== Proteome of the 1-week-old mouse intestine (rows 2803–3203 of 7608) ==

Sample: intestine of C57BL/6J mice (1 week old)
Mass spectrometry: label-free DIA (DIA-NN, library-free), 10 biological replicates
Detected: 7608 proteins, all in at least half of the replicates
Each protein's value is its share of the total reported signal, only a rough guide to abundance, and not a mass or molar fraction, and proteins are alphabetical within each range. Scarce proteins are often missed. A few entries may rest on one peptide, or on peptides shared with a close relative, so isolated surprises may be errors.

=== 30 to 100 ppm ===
gene	name
Etv6	Transcription factor ETV6
Mcm2	DNA replication licensing factor MCM2
Nr3c1	Glucocorticoid receptor
Srp9	Signal recognition particle 9 kDa protein

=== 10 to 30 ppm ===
gene name	protein name
0610012G03Rik	RIKEN cDNA 0610012G03 gene
A1bg	Alpha-1B-glycoprotein
Aak1	AP2-associated protein kinase 1
Abat	4-aminobutyrate aminotransferase, mitochondrial
Abcc2	ATP-binding cassette sub-family C member 2
Abcd3	ATP-binding cassette sub-family D member 3
Ablim1	Actin-binding LIM protein 1
Acad11	Acyl-CoA dehydrogenase family member 11
Acbd3	Golgi resident protein GCP60
Acly	ATP-citrate synthase
Acot3	Acyl-coenzyme A thioesterase 3
Acot4	Peroxisomal succinyl-coenzyme A thioesterase
Acot7	Cytosolic acyl coenzyme A thioester hydrolase
Acot8	Acyl-coenzyme A thioesterase 8
Acsm3	Acyl-coenzyme A synthetase ACSM3, mitochondrial
Actl6a	Actin-like protein 6A
Adar	Double-stranded RNA-specific adenosine deaminase
Adprs	ADP-ribosylhydrolase ARH3
Adss1	Adenylosuccinate synthetase isozyme 1
Adss2	Adenylosuccinate synthetase isozyme 2
Afg2a	ATPase family gene 2 protein homolog A
Aftph	Aftiphilin
Aimp2	Aminoacyl tRNA synthase complex-interacting multifunctional protein 2
Akap1	A-kinase anchor protein 1, mitochondrial
Akr1c18	Aldo-keto reductase family 1 member C18
Aldh16a1	Aldehyde dehydrogenase family 16 member A1
Ambp	Protein AMBP
Angptl2	Angiopoietin-related protein 2
Ankrd40cl	ANKRD40 C-terminal-like
Ankrd46	Ankyrin repeat domain-containing protein 46
Ap1m1	AP-1 complex subunit mu-1
Ap2a1	AP-2 complex subunit alpha-1
Ap3b1	AP-3 complex subunit beta-1
Aqp1	Aquaporin-1
Arfgef2	Brefeldin A-inhibited guanine nucleotide-exchange protein 2
Arhgef1	Rho guanine nucleotide exchange factor 1
Arid3a	AT-rich interactive domain-containing protein 3A
Arl2bp	ADP-ribosylation factor-like protein 2-binding protein
Arl6ip1	ADP-ribosylation factor-like protein 6-interacting protein 1
Arpc1a	Actin-related protein 2/3 complex subunit 1A
Aspscr1	Tether containing UBX domain for GLUT4
Atn1	Atrophin-1
Atp1b2	Sodium/potassium-transporting ATPase subunit beta-2
Atp2b4	Plasma membrane calcium-transporting ATPase 4
Atp6v0c	V-type proton ATPase 16 kDa proteolipid subunit c
Auh	Methylglutaconyl-CoA hydratase, mitochondrial
Bace2	Beta-secretase 2
Bccip	BRCA2 and CDKN1A-interacting protein
Bcl2l1	Bcl-2-like protein 1
Bloc1s1	Biogenesis of lysosome-related organelles complex 1 subunit 1
Bloc1s2	Biogenesis of lysosome-related organelles complex 1 subunit 2
Bola3	BolA-like protein 3
Bpifb9b	BPI fold-containing family B, member 9B
Brd3	Bromodomain-containing protein 3
Bri3bp	BRI3-binding protein
Bst2	Bone marrow stromal antigen 2
C2cd2l	Phospholipid transfer protein C2CD2L
Cad	Multifunctional protein CAD
Camk1d	Calcium/calmodulin-dependent protein kinase type 1D
Capn2	Calpain-2 catalytic subunit
Ccdc12	Coiled-coil domain-containing protein 12
Ccdc25	Coiled-coil domain-containing protein 25
Ccdc50	Coiled-coil domain-containing protein 50
Cd47	Leukocyte surface antigen CD47
Cd68	Macrosialin
Cdc42ep5	Cdc42 effector protein 5
Cdc73	Parafibromin
Cdh24	Cadherin-24
Cdk5	Cyclin-dependent kinase 5
Cdkn1b	Cyclin-dependent kinase inhibitor 1B
Celsr1	Cadherin EGF LAG seven-pass G-type receptor 1
Cenpv	Centromere protein V
Cfi	Complement factor I
Chchd1	Small ribosomal subunit protein mS37
Chchd6	MICOS complex subunit Mic25
Chdh	Choline dehydrogenase, mitochondrial
Clasp1	CLIP-associating protein 1
Clptm1	Putative lipid scramblase CLPTM1
Clrn3	Clarin-3
Clu	Clusterin
Cnot10	CCR4-NOT transcription complex subunit 10
Col16a1	Collagen alpha-1(XVI) chain
Col5a3	Collagen type V alpha 3 chain
Colec12	Collectin-12
Commd1	COMM domain-containing protein 1
Commd10	COMM domain-containing protein 10
Commd2	COMM domain-containing protein 2
Cops4	COP9 signalosome complex subunit 4
Cops6	COP9 signalosome complex subunit 6
Cops7a	COP9 signalosome complex subunit 7a
Coq4	Ubiquinone biosynthesis protein COQ4 homolog, mitochondrial
Coro7	Coronin-7
Cox19	Cytochrome c oxidase assembly protein COX19
Cox7a2l	Cytochrome c oxidase subunit 7A2-like, mitochondrial
Cpd	Carboxypeptidase D
Cpox	Oxygen-dependent coproporphyrinogen-III oxidase, mitochondrial
Crb3	Protein crumbs homolog 3
Csnk2a1	Casein kinase II subunit alpha
Ctbp1	C-terminal-binding protein 1
Ctbs	Di-N-acetylchitobiase
Ctdp1	RNA polymerase II subunit A C-terminal domain phosphatase
Cth	Cystathionine gamma-lyase
Ctse	Cathepsin E
Cul5	Cullin-5
Cyp4f14	Leukotriene-B4 omega-hydroxylase 3
Dab2ip	Disabled homolog 2-interacting protein
Dcps	m7GpppX diphosphatase
Dctpp1	dCTP pyrophosphatase 1
Ddrgk1	DDRGK domain-containing protein 1
Ddx19a	ATP-dependent RNA helicase DDX19A
Ddx21	Nucleolar RNA helicase 2
Ddx39a	ATP-dependent RNA helicase DDX39A
Dennd4c	DENN domain-containing protein 4C
Dgat1	Diacylglycerol O-acyltransferase 1
Dmd	Dystrophin
Dnaja3	DnaJ homolog subfamily A member 3, mitochondrial
Dnajb4	DnaJ homolog subfamily B member 4
Dnajc3	DnaJ homolog subfamily C member 3
Dnajc5	DnaJ homolog subfamily C member 5
Dnajc7	DnaJ homolog subfamily C member 7
Drg1	Developmentally-regulated GTP-binding protein 1
Dtx3l	E3 ubiquitin-protein ligase DTX3L
Dync1li2	Cytoplasmic dynein 1 light intermediate chain 2
Dynll1	Dynein light chain 1, cytoplasmic
Ear1	Eosinophil cationic protein 1
Ebna1bp2	Probable rRNA-processing protein EBP2
Echdc2	Enoyl-CoA hydratase domain-containing protein 2, mitochondrial
Eif2a	Eukaryotic translation initiation factor 2A
Eif2ak2	Interferon-induced, double-stranded RNA-activated protein kinase
Eif3i	Eukaryotic translation initiation factor 3 subunit I
Eif4a2	Eukaryotic initiation factor 4A-II
Eif4g3	Eukaryotic translation initiation factor 4 gamma 3
Emc8	ER membrane protein complex subunit 8
Enpp5	Ectonucleotide pyrophosphatase/phosphodiesterase family member 5
Epdr1	Mammalian ependymin-related protein 1
Epx	Eosinophil peroxidase
Erc1	ELKS/Rab6-interacting/CAST family member 1
Esyt1	Extended synaptotagmin-1
Exoc7	Exocyst complex component 7
Fam107b	Protein FAM107B
FAM120A	Constitutive coactivator of PPAR-gamma-like protein 1
Fam32a	Protein FAM32A
Fam83b	Protein FAM83B
Farsa	Phenylalanine--tRNA ligase alpha subunit
Farsb	Phenylalanine--tRNA ligase beta subunit
Fasn	Fatty acid synthase
Fbn2	Fibrillin-2
Fdps	Farnesyl pyrophosphate synthase
Fez2	Fasciculation and elongation protein zeta-2
Filip1l	Filamin A-interacting protein 1-like
Fnbp4	Formin-binding protein 4
Fnta	Protein farnesyltransferase/geranylgeranyltransferase type-1 subunit alpha
Frem1	FRAS1-related extracellular matrix protein 1
Fscn1	Fascin
Fstl1	Follistatin-related protein 1
G6pdx	Glucose-6-phosphate 1-dehydrogenase X
Galt	Galactose-1-phosphate uridylyltransferase
Gap43	Neuromodulin
Gapvd1	GTPase-activating protein and VPS9 domain-containing protein 1
Gatad2b	Transcriptional repressor p66-beta
Gba1	Lysosomal acid glucosylceramidase
Gbf1	Golgi-specific brefeldin A-resistance guanine nucleotide exchange factor 1
Gmppa	Mannose-1-phosphate guanylyltransferase regulatory subunit alpha
Golga7	Golgin subfamily A member 7
Golim4	Golgi integral membrane protein 4
Gpkow	G-patch domain and KOW motifs-containing protein
Gps1	COP9 signalosome complex subunit 1
Grcc10	Protein C10
Gripap1	GRIP1-associated protein 1
Grsf1	G-rich sequence factor 1
Gstt3	Glutathione S-transferase theta-3
Gstz1	Maleylacetoacetate isomerase
Gtf2f1	General transcription factor IIF subunit 1
H1f10	H1 histone family, member X
H2-DMa	Class II histocompatibility antigen, M alpha chain
H2-T23	H-2 class I histocompatibility antigen, D-37 alpha chain
Hccs	Holocytochrome c-type synthase
Hdac1	Histone deacetylase 1
Hip1	Huntingtin-interacting protein 1
Iars1	Isoleucine--tRNA ligase, cytoplasmic
Ide	Insulin-degrading enzyme
Ifih1	Interferon-induced helicase C domain-containing protein 1
Ighm	Immunoglobulin heavy constant mu
Igkv1-110	Immunoglobulin kappa variable 1-99
Ikbkg	NF-kappa-B essential modulator
Ilvbl	2-hydroxyacyl-CoA lyase 2
Irf2bpl	Probable E3 ubiquitin-protein ligase IRF2BPL
Irf3	Interferon regulatory factor 3
Irf6	Interferon regulatory factor 6
Itga2	Integrin alpha-2
Itgb2	Integrin beta-2
Itgb5	Integrin beta-5
Itm2b	Integral membrane protein 2B
Itsn1	Intersectin-1
Itsn2	Intersectin-2
Jam3	Junctional adhesion molecule C
Kat8	Histone acetyltransferase KAT8
Kct2	Keratinocyte-associated transmembrane protein 2
Kif2a	Kinesin-like protein KIF2A
Kpna2	Importin subunit alpha-1
Kpna3	Importin subunit alpha-4
Kpna4	Importin subunit alpha-3
Krt82	Keratin, type II cuticular Hb2
Lamb2	Laminin subunit beta-2
Lamtor3	Ragulator complex protein LAMTOR3
Lclat1	Lysocardiolipin acyltransferase 1
Lcn2	Neutrophil gelatinase-associated lipocalin
Llgl1	Lethal(2) giant larvae protein homolog 1
Lrba	Lipopolysaccharide-responsive and beige-like anchor protein
Lsm1	U6 snRNA-associated Sm-like protein LSm1
Macroh2a2	Core histone macro-H2A.2
Map4k4	Mitogen-activated protein kinase kinase kinase kinase 4
Mapk6	Mitogen-activated protein kinase 6
Mapre2	Microtubule-associated protein RP/EB family member 2
Mcee	Methylmalonyl-CoA epimerase, mitochondrial
Mcm5	DNA replication licensing factor MCM5
Mdc1	Mediator of DNA damage checkpoint protein 1
Me1	NADP-dependent malic enzyme
Mecp2	Methyl-CpG-binding protein 2
Med15	Mediator of RNA polymerase II transcription subunit 15
Meis1	Homeobox protein Meis1
Metap1	Methionine aminopeptidase 1
Mgst3	Glutathione S-transferase 3, mitochondrial
Mmab	Corrinoid adenosyltransferase MMAB
Mri1	Methylthioribose-1-phosphate isomerase
Mrpl46	Large ribosomal subunit protein mL46
Mrpl55	Large ribosomal subunit protein mL55
Mrps18c	Small ribosomal subunit protein bS18m
Mrps28	Small ribosomal subunit protein bS1m
Mthfd1l	Monofunctional C1-tetrahydrofolate synthase, mitochondrial
Mtx1	Metaxin-1
Mvd	Diphosphomevalonate decarboxylase
Myh3	Myosin-3
Myo1c	Unconventional myosin-Ic
Nadk2	NAD kinase 2, mitochondrial
Nagk	N-acetyl-D-glucosamine kinase
Nagpa	N-acetylglucosamine-1-phosphodiester alpha-N-acetylglucosaminidase
Naxd	ATP-dependent (S)-NAD(P)H-hydrate dehydratase
Nbr1	Next to BRCA1 gene 1 protein
Nck2	Cytoplasmic protein NCK2
Nckap1	Nck-associated protein 1
Niban2	Protein Niban 2
Nipbl	Nipped-B-like protein
Nipsnap3b	Protein NipSnap homolog 3B
Nmt1	Glycylpeptide N-tetradecanoyltransferase 1
Nop56	Nucleolar protein 56
Nsun2	RNA cytosine C(5)-methyltransferase NSUN2
Nts	Neurotensin/neuromedin N
Nup54	Nuclear pore complex protein Nup54
Ogdhl	Oxoglutarate dehydrogenase (succinyl-transferring)
Osbp	Oxysterol-binding protein 1
Otulin	Ubiquitin thioesterase otulin
Pafah2	Platelet-activating factor acetylhydrolase 2, cytoplasmic
Pals1	Protein PALS1
Pals2	Protein PALS2
Pam16	Mitochondrial import inner membrane translocase subunit TIM16
Pard6b	Partitioning defective 6 homolog beta
Pcm1	Pericentriolar material 1 protein
Pecam1	Platelet endothelial cell adhesion molecule
Penk	Proenkephalin-A
Pkn1	Serine/threonine-protein kinase N1
Pkn2	Serine/threonine-protein kinase N2
Pkp2	Plakophilin-2
Plekha5	Pleckstrin homology domain-containing, family A member 5
Plekho2	Pleckstrin homology domain-containing family O member 2
Plgrkt	Plasminogen receptor (KT)
Plpp2	Phospholipid phosphatase 2
Pnkd	Probable thioesterase PNKD
Pole3	DNA polymerase epsilon subunit 3
Polr3f	DNA-directed RNA polymerase III subunit RPC6
Ppp1r10	Serine/threonine-protein phosphatase 1 regulatory subunit 10
Ppp1r18	Phostensin
Preb	Guanine nucleotide-exchange factor SEC12
Prkra	Interferon-inducible double-stranded RNA-dependent protein kinase activator A
Prmt5	Protein arginine N-methyltransferase 5
Prp4k	Serine/threonine-protein kinase PRP4 homolog
Prpf31	U4/U6 small nuclear ribonucleoprotein Prp31
Prpsap1	Phosphoribosyl pyrophosphate synthase-associated protein 1
Prrc2a	Protein PRRC2A
Psmb8	Proteasome subunit beta type-8
Psmd5	26S proteasome non-ATPase regulatory subunit 5
Ptgr1	Prostaglandin reductase 1
Ptk2b	Protein-tyrosine kinase 2-beta
Ptprk	Receptor-type tyrosine-protein phosphatase kappa
Ptrhd1	Putative peptidyl-tRNA hydrolase PTRHD1
Pvr	Poliovirus receptor
Q9CRC3	UPF0235 protein C15orf40 homolog
Q9D7E4	UPF0449 protein C19orf25 homolog
Rab11fip1	Rab11 family-interacting protein 1
Rab1b	Ras-related protein Rab-1B
Rab21	Ras-related protein Rab-21
Rab22a	Ras-related protein Rab-22A
Rab37	Ras-related protein Rab-37
Ranbp2	E3 SUMO-protein ligase RanBP2
Rbm47	RNA-binding protein 47
Rbx1	E3 ubiquitin-protein ligase RBX1
Rcor1	REST corepressor 1
Relch	RAB11-binding protein RELCH
Retreg2	Reticulophagy regulator 2
Rhob	Rho-related GTP-binding protein RhoB
Rhog	Rho-related GTP-binding protein RhoG
Rigi	Antiviral innate immune response receptor RIG-I
Rimoc1	RAB7A-interacting MON1-CCZ1 complex subunit 1
Ripk1	Receptor-interacting serine/threonine-protein kinase 1
Rnaseh2a	Ribonuclease H2 subunit A
Rock1	Rho-associated protein kinase 1
Rps6ka1	Ribosomal protein S6 kinase alpha-1
Rufy1	RUN and FYVE domain-containing protein 1
Ruvbl1	RuvB-like 1
Sap30bp	SAP30-binding protein
Sapcd2	Suppressor APC domain-containing protein 2
Sccpdh	Saccharopine dehydrogenase-like oxidoreductase
Scoc	Short coiled-coil protein
Sec11a	Signal peptidase complex catalytic subunit SEC11A
Sec16b	Protein transport protein Sec16B
Sec24c	Sec24-related gene family, member C (S. cerevisiae)
Sec61g	Protein transport protein Sec61 subunit gamma
Serpina1e	Alpha-1-antitrypsin 1-5
Serpina3m	Serine protease inhibitor A3M
Sf3a2	Splicing factor 3A subunit 2
Sh3kbp1	SH3 domain-containing kinase-binding protein 1
Shank3	SH3 and multiple ankyrin repeat domains protein 3
Siah1a/Siah1b	E3 ubiquitin-protein ligase SIAH1A
Sipa1l3	Signal-induced proliferation-associated 1-like protein 3
Slain2	SLAIN motif-containing protein 2
Slc15a1	Solute carrier family 15 member 1
Slc17a5	Sialin
Slc30a1	Proton-coupled zinc antiporter SLC30A1
Slc43a2	Large neutral amino acids transporter small subunit 4
Slc7a9	b(0,+)-type amino acid transporter 1
Smarca2	SWI/SNF-related matrix-associated actin-dependent regulator of chromatin subfamily A member 2
Smarca5	SWI/SNF-related matrix-associated actin-dependent regulator of chromatin subfamily A member 5
Smc3	Structural maintenance of chromosomes protein 3
Smim22	Small integral membrane protein 22
Snrnp200	U5 small nuclear ribonucleoprotein 200 kDa helicase
Sp100	Nuclear autoantigen Sp-100
Sparcl1	SPARC-like protein 1
Specc1	Cytospin-B
Specc1l	Cytospin-A
Srp54	Signal recognition particle subunit SRP54
Srp72	Signal recognition particle subunit SRP72
Stau1	Double-stranded RNA-binding protein Staufen homolog 1
Stk3	Serine/threonine-protein kinase 3
Strbp	Spermatid perinuclear RNA-binding protein
Stx17	Syntaxin-17
Sumf2	Inactive C-alpha-formylglycine-generating enzyme 2
Supt16h	FACT complex subunit SPT16
Taf9	Transcription initiation factor TFIID subunit 9
Tagln3	Transgelin-3
Taok3	Serine/threonine-protein kinase TAO3
Tcirg1	V-type proton ATPase subunit a
Tfrc	Transferrin receptor protein 1
Tial1	Nucleolysin TIAR
Tmbim6	Bax inhibitor 1
Tmem106a	Transmembrane protein 106A
Tmem9	Proton-transporting V-type ATPase complex assembly regulator TMEM9
Tmt1b	Thiol S-methyltransferase TMT1B
Tmub1	Transmembrane and ubiquitin-like domain-containing protein 1
Tmx3	Protein disulfide-isomerase TMX3
Tnip1	TNFAIP3-interacting protein 1
Tns3	Tensin-3
Tollip	Toll-interacting protein
Top2b	DNA topoisomerase 2-beta
Tpp2	Tripeptidyl-peptidase 2
Tra2a	Transformer-2 protein homolog alpha
Trappc8	Trafficking protein particle complex 8
Trim25	E3 ubiquitin/ISG15 ligase TRIM25
Triobp	TRIO and F-actin-binding protein
Trip12	E3 ubiquitin-protein ligase TRIP12
Tspan9	Tetraspanin-9
Tstd3	Thiosulfate sulfurtransferase/rhodanese-like domain-containing protein 3
Ubap2	Ubiquitin-associated protein 2
Ube2v1	Ubiquitin-conjugating enzyme E2 variant 1
Ubr7	Putative E3 ubiquitin-protein ligase UBR7
Uggt1	UDP-glucose:glycoprotein glucosyltransferase 1
Upf1	Regulator of nonsense transcripts 1
Urm1	Ubiquitin-related modifier 1
Use1	Vesicle transport protein USE1
Usf1	Upstream stimulatory factor 1
Usp10	Ubiquitin carboxyl-terminal hydrolase 10
Usp3	Ubiquitin carboxyl-terminal hydrolase 3
Usp7	Ubiquitin carboxyl-terminal hydrolase 7
Utrn	Utrophin
Vamp2	Vesicle-associated membrane protein 2
Vcpip1	Deubiquitinating protein VCPIP1
Vkorc1	Vitamin K epoxide reductase complex subunit 1
Vma22	Vacuolar ATPase assembly protein VMA22
Vmn1r227	Vomeronasal type-1 receptor
Vwa8	von Willebrand factor A domain-containing protein 8
Washc2	WASH complex subunit 2
Xirp2	Xin actin-binding repeat-containing protein 2
Xrcc5	X-ray repair cross-complementing protein 5
Ykt6	Synaptobrevin homolog YKT6
Zc3h11a	Zinc finger CCCH domain-containing protein 11A
Zc3h13	Zinc finger CCCH domain-containing protein 13
Zc3h7a	Zinc finger CCCH type-containing 7 A
Zfand2b	AN1-type zinc finger protein 2B